Gelsolin-like protein 1 (gsnl-1) in Caenorhabditis elegans

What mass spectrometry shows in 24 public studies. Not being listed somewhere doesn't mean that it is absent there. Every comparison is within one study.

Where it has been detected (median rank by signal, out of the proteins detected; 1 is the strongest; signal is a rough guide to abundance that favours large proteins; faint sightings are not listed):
• dauer larva	no. 420 of 3100 (1 study)
• young adult	no. 810 of 5200 (2 studies, 720 to 900)
• whole animal	no. 920 of 5000 (3 studies, 610 to 1200)
• whole body	no. 1100 of 5200 (6 studies, 840 to 1500)
• whole organism	no. 1000 of 3800 (7 studies, 380 to 2000)
• L4 larva	no. 1100 of 3800 (2 studies, 1000 to 1200)
• larva	no. 1300 of 3300 (1 study)
• whole worm	no. 890 of 1400 (1 study)
• gravid adult	no. 1400 of 3400 (1 study)
• adult worm	no. 1300 of 2100 (1 study)

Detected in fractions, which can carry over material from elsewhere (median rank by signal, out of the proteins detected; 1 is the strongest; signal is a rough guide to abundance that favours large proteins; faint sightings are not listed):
• whole animal, polysomes	no. 440 of 2900 (1 study)
• whole animal, insoluble fraction	no. 670 of 3900 (1 study)
• L4 larva, mitochondria	no. 1200 of 5900 (1 study)

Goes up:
• single whole adult Caenorhabditis elegans worms | adult day 10 vs adult day 1 | 1.9x (n=10)
• single whole adult Caenorhabditis elegans worms | adult day 5 vs adult day 1 | 1.9x (n=11)
• insoluble protein aggregates from Caenorhabditis elegans | day 6 vs day 0, wild type | 2.1x (n=3)
• whole adult C. elegans worms | day 5 vs day 1 of adulthood, wild type | 1.7x (n=4)
• whole adult Caenorhabditis elegans worms fed E. coli HT115 | adult day 12 vs adult day 2, both control RNAi | 1.6x (n=5)

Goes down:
• whole daf-2(e1370) mutant Caenorhabditis elegans larvae | L3 larvae (exiting dauer) vs dauer larvae | 10x (n=3)
• soluble fraction of lysate from non-synchronized hsp-17 deletion Caenorhabditis elegans heated at 37 °C | added Hsp17 vs no added chaperone | 1.6x (n=4)
• soluble fraction of lysate from non-synchronized hsp-17 deletion Caenorhabditis elegans heated at 37 °C | added Sip1 vs no added chaperone | 3.1x (n=4)